Title: Akkermansia muciniphila rbfA Ribosome-binding factor A

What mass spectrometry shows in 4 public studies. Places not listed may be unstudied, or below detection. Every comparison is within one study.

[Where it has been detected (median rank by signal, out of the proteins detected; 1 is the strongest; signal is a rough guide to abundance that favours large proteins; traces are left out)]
- cultured cells  no. 750 of 1400 (2 studies, 720 to 770)
- feces (Mus musculus with Bacteroides caecimuris with Akkermansia muciniphila)  no. 2100 of 3900 (1 study)

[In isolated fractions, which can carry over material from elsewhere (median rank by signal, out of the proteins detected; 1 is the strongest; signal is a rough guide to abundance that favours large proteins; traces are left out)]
- cultured cells, extracellular vesicles  no. 190 of 1200 (1 study)

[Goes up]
- added Akkermansia muciniphila vs Bacteroides caecimuris alone, in control mice, in feces of gnotobiotic mice colonized with Bacteroides caecimuris: quantified only in wild type, +Akkermansia (n=6)
- added Akkermansia muciniphila vs Bacteroides caecimuris alone, in Hsp60-deleted mice, in feces of gnotobiotic mice colonized with Bacteroides caecimuris: quantified only in Hsp60 deletion, +Akkermansia (n=6)